Protein content of mouse liver from Nr3c1-floxed controls at the start of the dark phase, before feeding (1 to 199 of 5174)

Livers were perfused and collected from adult mice carrying a floxed glucocorticoid receptor gene (Nr3c1) that had received a GFP control virus, so their receptor is intact. The mice were sampled unfed at zeitgeber time 12, the onset of the dark phase when mice normally begin to eat. They are the pre-feeding controls in a study of how hepatocyte glucocorticoid receptor signalling shapes daily lipid metabolism.

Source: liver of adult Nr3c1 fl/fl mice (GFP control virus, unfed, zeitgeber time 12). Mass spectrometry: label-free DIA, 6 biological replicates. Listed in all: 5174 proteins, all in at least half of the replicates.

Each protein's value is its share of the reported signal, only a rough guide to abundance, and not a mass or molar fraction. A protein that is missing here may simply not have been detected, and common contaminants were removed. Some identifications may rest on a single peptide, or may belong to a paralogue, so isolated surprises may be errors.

Fatty acid-binding protein, liver (Fabp1) [P12710]: 2.4%; Carbamoyl-phosphate synthase [ammonia], mitochondrial (Cps1) [Q8C196]: 2.3%; Argininosuccinate synthase (Ass1) [P16460]: 1.9%; Glutathione S-transferase P 1 (Gstp1) [P19157]: 1.9%; Betaine--homocysteine S-methyltransferase 1 (Bhmt) [O35490]: 1.2%; Carbonic anhydrase 3 (Ca3) [P16015]: 1.2%; ATP synthase F(1) complex catalytic subunit beta, mitochondrial (Atp5f1b) [P56480]: 1.1%; Glutathione S-transferase A3 (Gsta3) [P30115]: 0.94%; Glutathione S-transferase Mu 1 (Gstm1) [P10649]: 0.92%; Elongation factor 1-alpha 1 (Eef1a1) [P10126]: 0.88%; ATP synthase F(1) complex subunit alpha, mitochondrial (Atp5f1a) [Q03265]: 0.79%; Histone H4 (H4c1) [P62806]: 0.78%; Alcohol dehydrogenase 1 (Adh1) [P00329]: 0.76%; Glyceraldehyde-3-phosphate dehydrogenase (Gapdh) [P16858]: 0.75%; Adenosylhomocysteinase (Ahcy) [P50247]: 0.74%; Histone H3.3C (H3-5/H3-3a) [P02301]: 0.72%; Fructose-bisphosphate aldolase B (Aldob) [Q91Y97]: 0.71%; 3-ketoacyl-CoA thiolase, mitochondrial (Acaa2) [Q8BWT1]: 0.69%; Peroxiredoxin-1 (Prdx1) [P35700]: 0.64%; Aldehyde dehydrogenase, mitochondrial (Aldh2) [P47738]: 0.62%; Superoxide dismutase [Cu-Zn] (Sod1) [P08228]: 0.61%; Aldehyde dehydrogenase, cytosolic 1 (Aldh1a7) [O35945]: 0.57%; Sorbitol dehydrogenase (Sord) [Q64442]: 0.54%.
Hydroxymethylglutaryl-CoA synthase, mitochondrial (Hmgcs2) [P54869]: 0.54%; Carboxylesterase 3B (Ces3b) [Q8VCU1]: 0.53%; Histone H2A type 1-B (H2ac4/H2ac6/H2ac7/…) [C0HKE1]: 0.51%; ADP/ATP translocase 2 (Slc25a5) [P51881]: 0.51%; Regucalcin (Rgn) [Q64374]: 0.5%; Actin, cytoplasmic 2 (Actg1) [P63260]: 0.49%; L-lactate dehydrogenase A chain (Ldha) [P06151]: 0.44%; Alpha-enolase (Eno1) [P17182]: 0.41%; Arginase-1 (Arg1) [Q61176]: 0.41%; Glycine N-methyltransferase (Gnmt) [Q9QXF8]: 0.4%; D-dopachrome decarboxylase (Ddt) [O35215]: 0.4%; Cytosolic 10-formyltetrahydrofolate dehydrogenase (Aldh1l1) [Q8R0Y6]: 0.4%; Actin, cytoplasmic 1 (Actb) [P60710]: 0.39%; Estradiol 17 beta-dehydrogenase 5 (Akr1c6) [P70694]: 0.39%; 2-iminobutanoate/2-iminopropanoate deaminase (Rida) [P52760]: 0.38%; Electron transfer flavoprotein subunit beta (Etfb) [Q9DCW4]: 0.34%; Fructose-1,6-bisphosphatase 1 (Fbp1) [Q9QXD6]: 0.34%; Ubiquitin-ribosomal protein eL40 fusion protein (Uba52) [P62984]: 0.34%; Catalase (Cat) [P24270]: 0.34%; Malate dehydrogenase, cytoplasmic (Mdh1) [P14152]: 0.34%; Fumarylacetoacetase (Fah) [P35505]: 0.33%; Argininosuccinate lyase (Asl) [Q91YI0]: 0.33%; Aspartate aminotransferase, mitochondrial (Got2) [P05202]: 0.31%.
Malate dehydrogenase, mitochondrial (Mdh2) [P08249]: 0.3%; Glutamate dehydrogenase 1, mitochondrial (Glud1) [P26443]: 0.3%; Selenium-binding protein 2 (Selenbp2) [Q63836]: 0.3%; Fructose-bisphosphate aldolase C (Aldoc) [P05063]: 0.29%; 4-hydroxyphenylpyruvate dioxygenase (Hpd) [P49429]: 0.29%; UDP-glucuronosyltransferase 1A7 (Ugt1a7) [Q6ZQM8]: 0.28%; Tubulin alpha-1C chain (Tuba1c) [P68373]: 0.26%; Tetratricopeptide repeat protein 32 (Ttc32) [Q9DAC7]: 0.25%; Isocitrate dehydrogenase [NADP] cytoplasmic (Idh1) [O88844]: 0.25%; Hemoglobin subunit beta-2 (Hbb-b2) [P02089]: 0.25%; Histone H2B type 1-H (H2bc9/H2bc4) [Q64478]: 0.25%; Glutathione peroxidase 1 (Gpx1) [P11352]: 0.24%; Acyl-CoA-binding domain-containing protein 6 (Acbd6) [Q9D061]: 0.24%; Glutamine synthetase (Glul) [P15105]: 0.24%; Sterol carrier protein 2 (Scp2) [P32020]: 0.24%; Sarcosine dehydrogenase, mitochondrial (Sardh) [Q99LB7]: 0.24%; S-adenosylmethionine synthase isoform type-1 (Mat1a) [Q91X83]: 0.24%; Gamma-enolase (Eno2) [P17183]: 0.23%; Rho GTPase-activating protein 42 (Arhgap42) [B2RQE8]: 0.23%; Endoplasmic reticulum chaperone BiP (Hspa5) [P20029]: 0.23%; Indolethylamine N-methyltransferase (Inmt) [P40936]: 0.23%; Uricase (Uox) [P25688]: 0.23%; Hydroxyacyl-coenzyme A dehydrogenase, mitochondrial (Hadh) [Q61425]: 0.22%.
60 kDa heat shock protein, mitochondrial (Hspd1) [P63038]: 0.22%; Protein disulfide-isomerase (P4hb) [P09103]: 0.22%; Acetyl-CoA acetyltransferase, cytosolic (Acat2) [Q8CAY6]: 0.22%; Electron transfer flavoprotein subunit alpha, mitochondrial (Etfa) [Q99LC5]: 0.22%; Lysine-specific histone demethylase 1A (Kdm1a) [Q6ZQ88]: 0.22%; Thiosulfate sulfurtransferase (Tst) [P52196]: 0.21%; Methylmalonate-semialdehyde/malonate-semialdehyde dehydrogenase [acylating], mitochondrial (Aldh6a1) [Q9EQ20]: 0.21%; Ornithine transcarbamylase, mitochondrial (Otc) [P11725]: 0.2%; Cytochrome P450 2E1 (Cyp2e1) [Q05421]: 0.2%; Carboxylesterase 1C (Ces1c) [P23953]: 0.2%; 1-phosphatidylinositol 4,5-bisphosphate phosphodiesterase gamma-2 (Plcg2) [Q8CIH5]: 0.2%; Cytochrome c oxidase subunit 2 (Mtco2) [P00405]: 0.2%; Glutathione S-transferase P 2 (Gstp2) [P46425]: 0.2%; Nucleoside diphosphate kinase B (Nme2) [Q01768]: 0.2%; Cytochrome c oxidase subunit 4 isoform 1, mitochondrial (Cox4i1) [P19783]: 0.2%; UDP-glucuronosyltransferase 2B17 (Ugt2b17) [P17717]: 0.2%; Keratin, type II cytoskeletal 8 (Krt8) [P11679]: 0.19%; Aldehyde dehydrogenase 1A1 (Aldh1a1) [P24549]: 0.19%; Hemoglobin subunit alpha (Hba) [P01942]: 0.19%; Trifunctional enzyme subunit beta, mitochondrial (Hadhb) [Q99JY0]: 0.19%; Carboxylesterase 3A (Ces3a) [Q63880]: 0.19%; Trifunctional enzyme subunit alpha, mitochondrial (Hadha) [Q8BMS1]: 0.19%; Heat shock cognate 71 kDa protein (Hspa8) [P63017]: 0.18%.
Histone H1.4 (H1-4) [P43274]: 0.18%; Peptidyl-prolyl cis-trans isomerase A (Ppia) [P17742]: 0.18%; Aldo-keto reductase family 1 member D1 (Akr1d1) [Q8VCX1]: 0.18%; Maleylacetoacetate isomerase (Gstz1) [Q9WVL0]: 0.18%; Keratin, type I cytoskeletal 18 (Krt18) [P05784]: 0.18%; Alpha-aminoadipic semialdehyde dehydrogenase (Aldh7a1) [Q9DBF1]: 0.18%; Cytochrome P450 2D10 (Cyp2d10) [P24456]: 0.17%; Aspartate aminotransferase, cytoplasmic (Got1) [P05201]: 0.17%; DGAT1/2-independent enzyme synthesizing storage lipids (Tmem68) [Q9D850]: 0.17%; S-formylglutathione hydrolase (Esd) [Q9R0P3]: 0.17%; Ubiquitin-like protein 7 (Ubl7) [Q91W67]: 0.17%; Pyruvate carboxylase, mitochondrial (Pc) [Q05920]: 0.17%; Pyruvate kinase PKLR (Pklr) [P53657]: 0.17%; ATP synthase peripheral stalk subunit b, mitochondrial (Atp5pb) [Q9CQQ7]: 0.17%; 10 kDa heat shock protein, mitochondrial (Hspe1) [Q64433]: 0.16%; 2,4-dienoyl-CoA reductase [(3E)-enoyl-CoA-producing], mitochondrial (Decr1) [Q9CQ62]: 0.16%; Flavin-containing monooxygenase 5 (Fmo5) [P97872]: 0.16%; Triokinase/FMN cyclase (Tkfc) [Q8VC30]: 0.16%; Focal adhesion kinase 1 (Ptk2) [P34152]: 0.16%; Heat shock protein HSP 90-beta (Hsp90ab1) [P11499]: 0.16%; Calreticulin (Calr) [P14211]: 0.16%; Peroxisomal coenzyme A diphosphatase NUDT7 (Nudt7) [Q99P30]: 0.16%; Lactoylglutathione lyase (Glo1) [Q9CPU0]: 0.16%.
Putative protein-lysine deacylase ABHD14B (Abhd14b) [Q8VCR7]: 0.16%; Cystathionine gamma-lyase (Cth) [Q8VCN5]: 0.15%; Small ribosomal subunit protein uS2 (Rpsa) [P14206]: 0.15%; Ornithine aminotransferase, mitochondrial (Oat) [P29758]: 0.15%; Stress-70 protein, mitochondrial (Hspa9) [P38647]: 0.15%; Cytochrome b-c1 complex subunit 1, mitochondrial (Uqcrc1) [Q9CZ13]: 0.15%; Unconventional myosin-IXb (Myo9b) [Q9QY06]: 0.15%; Phosphoglycerate kinase 1 (Pgk1) [P09411]: 0.15%; Membrane-associated progesterone receptor component 1 (Pgrmc1) [O55022]: 0.14%; Trinucleotide repeat-containing gene 6B protein (Tnrc6b) [Q8BKI2]: 0.14%; 3-hydroxyanthranilate 3,4-dioxygenase (Haao) [Q78JT3]: 0.14%; Cytochrome b5 (Cyb5a) [P56395]: 0.14%; Alcohol dehydrogenase class-3 (Adh5) [P28474]: 0.14%; Small ribosomal subunit protein uS4 (Rps9) [Q6ZWN5]: 0.14%; Prohibitin 1 (Phb1) [P67778]: 0.13%; Beta-enolase (Eno3) [P21550]: 0.13%; Medium-chain acyl-CoA ligase ACSF2, mitochondrial (Acsf2) [Q8VCW8]: 0.13%; Glyoxylate reductase/hydroxypyruvate reductase (Grhpr) [Q91Z53]: 0.13%; Homogentisate 1,2-dioxygenase (Hgd) [O09173]: 0.13%; Delta-1-pyrroline-5-carboxylate dehydrogenase, mitochondrial (Aldh4a1) [Q8CHT0]: 0.13%; Phenazine biosynthesis-like domain-containing protein 2 (Pbld2) [Q9CXN7]: 0.13%; Solute carrier family 25 member 3 (Slc25a3) [Q8VEM8]: 0.13%; Retinol dehydrogenase 7 (Rdh7) [O88451]: 0.13%.
Ferritin light chain 1 (Ftl1) [P29391]: 0.13%; Bifunctional epoxide hydrolase 2 (Ephx2) [P34914]: 0.13%; Electrogenic aspartate/glutamate antiporter SLC25A13, mitochondrial (Slc25a13) [Q9QXX4]: 0.13%; Phenylalanine-4-hydroxylase (Pah) [P16331]: 0.13%; Transketolase (Tkt) [P40142]: 0.13%; Superoxide dismutase [Mn], mitochondrial (Sod2) [P09671]: 0.12%; 4-trimethylaminobutyraldehyde dehydrogenase (Aldh9a1) [Q9JLJ2]: 0.12%; Tubulin beta-4B chain (Tubb4b) [P68372]: 0.12%; Dihydropteridine reductase (Qdpr) [Q8BVI4]: 0.12%; Elongation factor 2 (Eef2) [P58252]: 0.12%; Small ribosomal subunit protein uS9 (Rps16) [P14131]: 0.12%; Cytochrome P450 2C29 (Cyp2c29) [Q64458]: 0.12%; Peroxiredoxin-5, mitochondrial (Prdx5) [P99029]: 0.12%; Parkinson disease protein 7 homolog (Park7) [Q99LX0]: 0.12%; Cytochrome b-c1 complex subunit 2, mitochondrial (Uqcrc2) [Q9DB77]: 0.12%; Fumarate hydratase, mitochondrial (Fh) [P97807]: 0.12%; Large ribosomal subunit protein eL15 (Rpl15) [Q9CZM2]: 0.12%; GTP:AMP phosphotransferase AK3, mitochondrial (Ak3) [Q9WTP7]: 0.12%; ATP synthase peripheral stalk subunit d, mitochondrial (Atp5pd) [Q9DCX2]: 0.12%; Endoplasmin (Hsp90b1) [P08113]: 0.12%; Dixin (Dixdc1) [Q80Y83]: 0.11%; Peroxiredoxin-6 (Prdx6) [O08709]: 0.11%; Albumin (Alb) [P07724]: 0.11%.
Urocanate hydratase (Uroc1) [Q8VC12]: 0.11%; Large ribosomal subunit protein uL15 (Rpl27a) [P14115]: 0.11%; Dynein axonemal heavy chain 3 (Dnah3) [Q8BW94]: 0.11%; Small ribosomal subunit protein uS13 (Rps18) [P62270]: 0.11%; Dimethylglycine dehydrogenase, mitochondrial (Dmgdh) [Q9DBT9]: 0.11%; Large ribosomal subunit protein eL18 (Rpl18) [P35980]: 0.11%; Citrate synthase, mitochondrial (Cs) [Q9CZU6]: 0.11%; Cysteine sulfinic acid decarboxylase (Csad) [Q9DBE0]: 0.11%; Glycerol-3-phosphate dehydrogenase [NAD(+)], cytoplasmic (Gpd1) [P13707]: 0.11%; Inorganic pyrophosphatase (Ppa1) [Q9D819]: 0.11%; Protein NDRG2 (Ndrg2) [Q9QYG0]: 0.11%; Triosephosphate isomerase (Tpi1) [P17751]: 0.11%; Medium-chain specific acyl-CoA dehydrogenase, mitochondrial (Acadm) [P45952]: 0.11%; START domain-containing protein 10 (Stard10) [Q9JMD3]: 0.1%; Glycogen phosphorylase, liver form (Pygl) [Q9ET01]: 0.1%; ATP synthase F(1) complex subunit gamma, mitochondrial (Atp5f1c) [Q91VR2]: 0.1%; Aldo-keto reductase family 1 member A1 (Akr1a1) [Q9JII6]: 0.1%; Large ribosomal subunit protein uL2 (Rpl8) [P62918]: 0.1%; Mitochondrial amidoxime reducing component 2 (Mtarc2) [Q922Q1]: 0.1%; Cytochrome c oxidase subunit 5A, mitochondrial (Cox5a) [P12787]: 0.1%; ADP/ATP translocase 1 (Slc25a4) [P48962]: 0.1%; Large ribosomal subunit protein eL14 (Rpl14) [Q9CR57]: 0.1%; 2-aminomuconic semialdehyde dehydrogenase (Aldh8a1) [Q8BH00]: 0.1%.
Carboxylesterase 1D (Ces1d) [Q8VCT4]: 0.1%; Alpha-aminoadipic semialdehyde synthase, mitochondrial (Aass) [Q99K67]: 0.1%; Acyl-coenzyme A synthetase ACSM1, mitochondrial (Acsm1) [Q91VA0]: 0.1%; Alanine aminotransferase 1 (Gpt) [Q8QZR5]: 0.1%; NADH-cytochrome b5 reductase 3 (Cyb5r3) [Q9DCN2]: 0.1%; Pyrethroid hydrolase Ces2a (Ces2a) [Q8QZR3]: 0.099%; Small ribosomal subunit protein uS5 (Rps2) [P25444]: 0.099%; Succinate--CoA ligase [ADP/GDP-forming] subunit alpha, mitochondrial (Suclg1) [Q9WUM5]: 0.099%; Cytochrome P450 2D9 (Cyp2d9) [P11714]: 0.098%; Pterin-4-alpha-carbinolamine dehydratase (Pcbd1) [P61458]: 0.097%; Large ribosomal subunit protein eL27 (Rpl27) [P61358]: 0.097%; Thiol S-methyltransferase TMT1B (Tmt1b) [Q9DD20]: 0.097%; Serine hydroxymethyltransferase, mitochondrial (Shmt2) [Q9CZN7]: 0.097%; Cytochrome P450 2C54 (Cyp2c54) [Q6XVG2]: 0.097%; UDP-glucuronosyltransferase 1A1 (Ugt1a1) [Q63886]: 0.096%.

The list is headed by the liver fatty acid-binding protein Fabp1 and the urea cycle enzymes Cps1 and Ass1, with Asl and Arg1 also high. Methionine-cycle enzymes (Bhmt, Ahcy, Gnmt) and glutathione S-transferases are also prominent, as expected for hepatocytes. The livers were perfused before sampling, which reduces blood protein carry-over.